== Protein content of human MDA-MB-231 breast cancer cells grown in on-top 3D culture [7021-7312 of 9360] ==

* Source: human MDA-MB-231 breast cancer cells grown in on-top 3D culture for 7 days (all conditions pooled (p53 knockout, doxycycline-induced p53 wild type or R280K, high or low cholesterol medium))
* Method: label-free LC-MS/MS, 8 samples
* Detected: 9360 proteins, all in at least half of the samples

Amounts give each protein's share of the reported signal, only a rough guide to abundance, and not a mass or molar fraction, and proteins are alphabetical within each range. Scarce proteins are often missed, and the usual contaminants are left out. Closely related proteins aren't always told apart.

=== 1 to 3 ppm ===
Symbol	Description
ABHD17B	Alpha/beta hydrolase domain-containing protein 17B
ABTB3	Ankyrin repeat- and BTB/POZ domain-containing protein 3
ACOT4	Peroxisomal succinyl-coenzyme A thioesterase
ACTR3B	Actin-related protein 3B
ADAM28	Disintegrin and metalloproteinase domain-containing protein 28
ADAT3	Probable inactive tRNA-specific adenosine deaminase-like protein 3
AIM2	Interferon-inducible protein AIM2
ALDH5A1	Succinate-semialdehyde dehydrogenase, mitochondrial
ALG10	Dol-P-Glc:Glc(2)Man(9)GlcNAc(2)-PP-Dol alpha-1,2-glucosyltransferase
ALS2CL	ALS2 C-terminal-like protein
ANAPC16	Anaphase-promoting complex subunit 16
ANKRD54	Ankyrin repeat domain-containing protein 54
ANXA8L1	Annexin A8-like protein 1
AP1AR	AP-1 complex-associated regulatory protein
AP5M1	AP-5 complex subunit mu-1
ARHGAP42	Rho GTPase-activating protein 42
ATF3	Cyclic AMP-dependent transcription factor ATF-3
ATF7	Cyclic AMP-dependent transcription factor ATF-7
ATG4C	Cysteine protease ATG4C
ATP6V0A4	V-type proton ATPase 116 kDa subunit a 4
ATXN1L	Ataxin-1-like
B3GALNT1	UDP-GalNAc:beta-1,3-N-acetylgalactosaminyltransferase 1
B3GALNT2	UDP-GalNAc:beta-1,3-N-acetylgalactosaminyltransferase 2
BAZ2B	Bromodomain adjacent to zinc finger domain protein 2B
BBS9	Protein PTHB1
BCL6	B-cell lymphoma 6 protein
BICD1	Protein bicaudal D homolog 1
BLOC1S6	Biogenesis of lysosome-related organelles complex 1 subunit 6
BMAL1	Basic helix-loop-helix ARNT-like protein 1
BNIP3	BCL2/adenovirus E1B 19 kDa protein-interacting protein 3
BTBD1	BTB/POZ domain-containing protein 1
BTN3A2	Butyrophilin subfamily 3 member A2
C15orf40	UPF0235 protein C15orf40
C18orf21	UPF0711 protein C18orf21
C1orf226	Uncharacterized protein C1orf226
C3orf38	Uncharacterized protein C3orf38
CAAP1	Caspase activity and apoptosis inhibitor 1
CADM4	Cell adhesion molecule 4
CALCOCO1	Calcium-binding and coiled-coil domain-containing protein 1
CASD1	N-acetylneuraminate (7)9-O-acetyltransferase
CBLC	E3 ubiquitin-protein ligase CBL-C
CBX6	Chromobox protein homolog 6
CCDC117	Coiled-coil domain-containing protein 117
CCDC92	Coiled-coil domain-containing protein 92
CCSER2	Serine-rich coiled-coil domain-containing protein 2
CDC37L1	Hsp90 co-chaperone Cdc37-like 1
CDR2	Cerebellar degeneration-related protein 2
CENPK	Centromere protein K
CENPL	Centromere protein L
CENPO	Centromere protein O
CEP128	Centrosomal protein of 128 kDa
CFAP36	Cilia- and flagella-associated protein 36
CFAP97	Cilia- and flagella-associated protein 97
CHCHD5	Coiled-coil-helix-coiled-coil-helix domain-containing protein 5
CHD7	Chromodomain-helicase-DNA-binding protein 7
CILP2	Cartilage intermediate layer protein 2
CLOCK	Circadian locomoter output cycles protein kaput
CMC4	Cx9C motif-containing protein 4
CNEP1R1	Nuclear envelope phosphatase-regulatory subunit 1
CNK3/IPCEF1	CNK3/IPCEF1 fusion protein
CNNM2	Metal transporter CNNM2
COPS8	COP9 signalosome complex subunit 8
CPNE7	Copine-7
CRCP	DNA-directed RNA polymerase III subunit RPC9
CRTC2	CREB-regulated transcription coactivator 2
CUEDC1	CUE domain-containing protein 1
CYGB	Cytoglobin
CYP4V2	Cytochrome P450 4V2
DAP	Death-associated protein 1
DCAF4	DDB1- and CUL4-associated factor 4
DFFB	DNA fragmentation factor subunit beta
DHX58	ATP-dependent RNA helicase DHX58
DIP2C	Disco-interacting protein 2 homolog C
DLC1	Rho GTPase-activating protein 7
DNAL1	Dynein axonemal light chain 1
DOT1L	Histone-lysine N-methyltransferase, H3 lysine-79 specific
DPYSL3	Dihydropyrimidinase-related protein 3
DXO	Decapping and exoribonuclease protein
E2F3	Transcription factor E2F3
EEF1AKMT4	EEF1A lysine methyltransferase 4
EFEMP2	EGF-containing fibulin-like extracellular matrix protein 2
EFNA5	Ephrin-A5
ELK1	ETS domain-containing protein Elk-1
ELOVL6	Very long chain fatty acid elongase 6
ENTPD5	Nucleoside diphosphate phosphatase ENTPD5
EPC2	Enhancer of polycomb homolog 2
ERICH5	Glutamate-rich protein 5
ERVMER34-1	Endogenous retroviral envelope protein HEMO
FAM76A	Protein FAM76A
FBXL4	F-box/LRR-repeat protein 4
FBXO42	F-box only protein 42
FBXW2	F-box/WD repeat-containing protein 2
FJX1	Four-jointed box protein 1
FOXP1	Forkhead box protein P1
G6PC3	Glucose-6-phosphatase 3
GABARAPL2	Gamma-aminobutyric acid receptor-associated protein-like 2
GBP4	Guanylate-binding protein 4
GET1	Guided entry of tail-anchored proteins factor 1
GFOD1	Glucose-fructose oxidoreductase domain-containing protein 1
GID4	Glucose-induced degradation protein 4 homolog
GLCCI1	Glucocorticoid-induced transcript 1 protein
GNPTAB	N-acetylglucosamine-1-phosphotransferase subunits alpha/beta
GPBP1	Vasculin
GPRIN1	G protein-regulated inducer of neurite outgrowth 1
GPS2	G protein pathway suppressor 2
GRK6	G protein-coupled receptor kinase 6
HAUS7	HAUS augmin-like complex subunit 7
HEG1	Protein HEG homolog 1
HERPUD1	Homocysteine-responsive endoplasmic reticulum-resident ubiquitin-like domain member 1 protein
HIRIP3	HIRA-interacting protein 3
HIVEP2	Transcription factor HIVEP2
HMMR	Hyaluronan mediated motility receptor
HOOK2	Protein Hook homolog 2
HSPA12A	Heat shock 70 kDa protein 12A
ICOSLG	ICOS ligand
IFITM3	Interferon-induced transmembrane protein 3
IFT122	Intraflagellar transport protein 122 homolog
IFT140	Intraflagellar transport protein 140 homolog
IFT52	Intraflagellar transport protein 52 homolog
ING3	Inhibitor of growth protein 3
IRF2	Interferon regulatory factor 2
IRF9	Interferon regulatory factor 9
ITGB1BP1	Integrin beta-1-binding protein 1
JAG1	Protein jagged-1
JOSD2	Josephin-2
KANK1	KN motif and ankyrin repeat domain-containing protein 1
KBTBD11	Kelch repeat and BTB domain-containing protein 11
KIAA0930	Uncharacterized protein KIAA0930
KIFC3	Kinesin-like protein KIFC3
KLHDC2	Kelch domain-containing protein 2
KLHL8	Kelch-like protein 8
KRT20	Keratin, type I cytoskeletal 20
LCOR	Ligand-dependent corepressor
LGALS9B	Galectin-9B
LGALSL	Galectin-related protein
LRRC8B	Volume-regulated anion channel subunit LRRC8B
LTBP4	Latent-transforming growth factor beta-binding protein 4
LY75	Lymphocyte antigen 75
LYRM1	LYR motif-containing protein 1
LYST	Lysosomal-trafficking regulator
LZTS2	Leucine zipper putative tumor suppressor 2
MANEA	Glycoprotein endo-alpha-1,2-mannosidase
MAOB	Amine oxidase [flavin-containing] B
MAP3K11	Mitogen-activated protein kinase kinase kinase 11
MAP4K2	Mitogen-activated protein kinase kinase kinase kinase 2
MBTD1	MBT domain-containing protein 1
MCOLN1	Mucolipin-1
MED11	Mediator of RNA polymerase II transcription subunit 11
MED19	Mediator of RNA polymerase II transcription subunit 19
MEX3D	RNA-binding protein MEX3D
MFSD8	Major facilitator superfamily domain-containing protein 8
MGAT5	Alpha-1,6-mannosylglycoprotein 6-beta-N-acetylglucosaminyltransferase A
MGRN1	E3 ubiquitin-protein ligase MGRN1
MIB2	E3 ubiquitin-protein ligase MIB2
MICALL2	MICAL-like protein 2
MICU1	Calcium uptake protein 1, mitochondrial
MIS18A	Protein Mis18-alpha
MKRN1	E3 ubiquitin-protein ligase makorin-1
MLLT6	Protein AF-17
MMP1	Interstitial collagenase
MMP15	Matrix metalloproteinase-15
MPP7	MAGUK p55 subfamily member 7
MSL2	E3 ubiquitin-protein ligase MSL2
MSL3	MSL complex subunit 3
MSRB3	Methionine-R-sulfoxide reductase B3
MTHFSD	Methenyltetrahydrofolate synthase domain-containing protein
MTRF1L	Peptide chain release factor 1-like, mitochondrial
NAGPA	N-acetylglucosamine-1-phosphodiester alpha-N-acetylglucosaminidase
NDRG2	Protein NDRG2
NDST1	Bifunctional heparan sulfate N-deacetylase/N-sulfotransferase 1
NF2	Merlin
NFATC1	Nuclear factor of activated T-cells, cytoplasmic 1
NIPA1	Magnesium transporter NIPA1
NR1H2	Oxysterols receptor LXR-beta
NR2F2	COUP transcription factor 2
NRCAM	Neuronal cell adhesion molecule
NTAQ1	Protein N-terminal glutamine amidohydrolase
OSCP1	Protein OSCP1
P2RX4	P2X purinoceptor 4
PACS2	Phosphofurin acidic cluster sorting protein 2
PAOX	Peroxisomal N(1)-acetyl-spermine/spermidine oxidase
PCMTD2	Protein-L-isoaspartate O-methyltransferase domain-containing protein 2
PDE10A	cAMP and cAMP-inhibited cGMP 3',5'-cyclic phosphodiesterase 10A
PDE5A	cGMP-specific 3',5'-cyclic phosphodiesterase
PET100	Protein PET100 homolog, mitochondrial
PEX12	Peroxisome assembly protein 12
PEX13	Peroxisomal membrane protein PEX13
PHLDA2	Pleckstrin homology-like domain family A member 2
PIGA	Phosphatidylinositol N-acetylglucosaminyltransferase subunit A
PLBD1	Phospholipase B-like 1
PLEKHA4	Pleckstrin homology domain-containing family A member 4
PLEKHM1	Pleckstrin homology domain-containing family M member 1
PLEKHS1	Pleckstrin homology domain-containing family S member 1
POLR2M	DNA-directed RNA polymerase II subunit GRINL1A
POMT1	Protein O-mannosyl-transferase 1
POMT2	Protein O-mannosyl-transferase 2
PRDM15	PR domain zinc finger protein 15
PRKD3	Serine/threonine-protein kinase D3
PRMT2	Protein arginine N-methyltransferase 2
PROM1	Prominin-1
PRRX2	Paired mesoderm homeobox protein 2
PRUNE1	Exopolyphosphatase PRUNE1
PSRC1	Proline/serine-rich coiled-coil protein 1
PTCD2	Pentatricopeptide repeat-containing protein 2, mitochondrial
PXDC1	PX domain-containing protein 1
RAB26	Ras-related protein Rab-26
RABL2A	Rab-like protein 2A
RASGRP2	RAS guanyl-releasing protein 2
RBKS	Ribokinase
REX1BD	Required for excision 1-B domain-containing protein
REXO1	RNA exonuclease 1 homolog
RHBDD1	Rhomboid-related protein 4
RILPL2	RILP-like protein 2
RLIM	E3 ubiquitin-protein ligase RLIM
RNF26	E3 ubiquitin-protein ligase RNF26
RNF34	E3 ubiquitin-protein ligase RNF34
RPS6KA2	Ribosomal protein S6 kinase alpha-2
RRAD	GTP-binding protein RAD
SAMD8	Sphingomyelin synthase-related protein 1
SECISBP2	Selenocysteine insertion sequence-binding protein 2
SEPSECS	O-phosphoseryl-tRNA(Sec) selenium transferase
SERPINA3	Alpha-1-antichymotrypsin
SESN2	Sestrin-2
SETD1B	Histone-lysine N-methyltransferase SETD1B
SETD9	SET domain-containing protein 9
SETMAR	Histone-lysine N-methyltransferase SETMAR
SFMBT1	Scm-like with four MBT domains protein 1
SHANK2	SH3 and multiple ankyrin repeat domains protein 2
SIMC1	SUMO-interacting motif-containing protein 1
SLC12A6	Solute carrier family 12 member 6
SLC23A2	Solute carrier family 23 member 2
SLC25A18	Mitochondrial glutamate carrier 2
SLC25A33	Solute carrier family 25 member 33
SLC25A35	Solute carrier family 25 member 35
SLC25A38	Mitochondrial glycine transporter
SLC39A1	Zinc transporter ZIP1
SLC66A2	Solute carrier family 66 member 2
SMAP	Small acidic protein
SNAPC4	snRNA-activating protein complex subunit 4
SNRNP48	U11/U12 small nuclear ribonucleoprotein 48 kDa protein
SP140L	Nuclear body protein SP140-like protein
SPATS2	Spermatogenesis-associated serine-rich protein 2
ST14	Suppressor of tumorigenicity 14 protein
STK16	Serine/threonine-protein kinase 16
STK35	Serine/threonine-protein kinase 35
SULT1A1	Sulfotransferase 1A1
SULT1A3	Sulfotransferase 1A3
SYT1	Synaptotagmin-1
TAFAZZIN	Tafazzin
TASP1	Threonine aspartase 1
TCAF2	TRPM8 channel-associated factor 2
TCEA2	Transcription elongation factor A protein 2
TCEAL1	Transcription elongation factor A protein-like 1
TCF12	Transcription factor 12
TCF7L2	Transcription factor 7-like 2
TEDC1	Tubulin epsilon and delta complex protein 1
THAP11	THAP domain-containing protein 11
TJP3	Tight junction protein ZO-3
TMCO3	Transmembrane and coiled-coil domain-containing protein 3
TMCO6	Transmembrane and coiled-coil domain-containing protein 6
TMEM131L	Transmembrane protein 131-like
TMEM219	Insulin-like growth factor-binding protein 3 receptor
TMEM94	Transmembrane protein 94
TMTC4	Protein O-mannosyl-transferase TMTC4
TNIK	TRAF2 and NCK-interacting protein kinase
TOX2	TOX high mobility group box family member 2
TRAF3	TNF receptor-associated factor 3
TRIM5	Tripartite motif-containing protein 5
TRMT61B	tRNA (adenine(58)-N(1))-methyltransferase, mitochondrial
TSPYL2	Testis-specific Y-encoded-like protein 2
TTC21B	Tetratricopeptide repeat protein 21B
TTC3	E3 ubiquitin-protein ligase TTC3
TTF1	Transcription termination factor 1
TXNDC11	Thioredoxin domain-containing protein 11
TYW3	tRNA wybutosine-synthesizing protein 3 homolog
UBTD1	Ubiquitin domain-containing protein 1
UNK	RING finger protein unkempt homolog
USP20	Ubiquitin carboxyl-terminal hydrolase 20
USP38	Ubiquitin carboxyl-terminal hydrolase 38
USP46	Ubiquitin carboxyl-terminal hydrolase 46
USP53	Ubiquitin carboxyl-terminal hydrolase 53
VEZF1	Vascular endothelial zinc finger 1
WDR54	WD repeat-containing protein 54
WIPI1	WD repeat domain phosphoinositide-interacting protein 1
ZBTB33	Transcriptional regulator Kaiso
ZBTB41	Zinc finger and BTB domain-containing protein 41
ZBTB44	Zinc finger and BTB domain-containing protein 44
ZBTB9	Zinc finger and BTB domain-containing protein 9
ZFYVE28	Lateral signaling target protein 2 homolog
ZNF432	Zinc finger protein 432
ZRSR2	U2 small nuclear ribonucleoprotein auxiliary factor 35 kDa subunit-related protein 2
ZSCAN18	Zinc finger and SCAN domain-containing protein 18